# Kcnq1 (Potassium voltage-gated channel subfamily KQT member 1), Mus musculus

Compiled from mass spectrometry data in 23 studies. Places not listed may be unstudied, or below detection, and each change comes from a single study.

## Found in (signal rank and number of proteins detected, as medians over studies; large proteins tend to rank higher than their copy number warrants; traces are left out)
- gastric epithelial cells [no. 830 of 4400 (1 study)]
- stomach [no. 2400 of 7400 (2 studies, 2300 to 2500)]
- left atrium [no. 2900 of 5500 (1 study)]
- pancreas [no. 3400 of 7400 (2 studies, 1600 to 5200)]
- right atrium [no. 3000 of 5500 (1 study)]
- heart [no. 3100 of 5900 (5 studies, 1700 to 4000)]
- cardiomyocytes [no. 3100 of 5800 (2 studies, 2900 to 3300)]
- right ventricle [no. 2900 of 4900 (2 studies, 2800 to 3000)]
- colon epithelial cells [no. 2900 of 4700 (1 study)]
- heart left ventricle [no. 3300 of 5100 (2 studies, 3000 to 3500)]
- left ventricle [no. 3300 of 5000 (2 studies, 3100 to 3500)]
- intestinal epithelial cells [no. 4300 of 7300 (1 study)]

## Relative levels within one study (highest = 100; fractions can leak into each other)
- right atrium 100, right ventricle 99, left atrium 89, left ventricle 37
- stomach 100, large intestine 25

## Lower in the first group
- C. rodentium-attached vs non-attached cells, wild-type infection at 6 dpi — EpCAM+ colonic epithelial cells sorted from distal colon of C57BL/6 mice — 2x (n=3)
- C. rodentium-attached vs non-attached cells, CRM12 infection at 6 dpi — EpCAM+ colonic epithelial cells sorted from distal colon of C57BL/6 mice — 1.4x (n=3)
- treated vs untreated — distal colon of mice — 1.6x (n=8)
- differentiated enterocyte-like state (Wnt inhibition with IWP-2) vs crypt-like state (Wnt stimulation with CHIR99021) — mini-gut organoids grown from mouse Lgr5+ intestinal stem cells in Matrigel — 2.7x (n=3)
- differentiated (Wnt inhibition, IWP-2) vs crypt-like (Wnt stimulation, CHIR99021) — mini-gut organoids grown in Matrigel from mouse Lgr5+ intestinal stem cells — 2.5x (n=3)
- 4 weeks vs 1 week of age — kidney of C57BL/6J mice — 8.8x (n=10)
- cerulein-induced acute pancreatitis vs sham — pancreas of mice — 1.7x (n=6)
- treated vs untreated — proximal colon of mice — 1.6x (n=8)
- Pkp2 conditional knockout vs control — right ventricle of mice — 1.5x (n=5)

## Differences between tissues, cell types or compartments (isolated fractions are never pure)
- left atrium vs left ventricle — heart tissue of mice — 2.4x higher (n=3)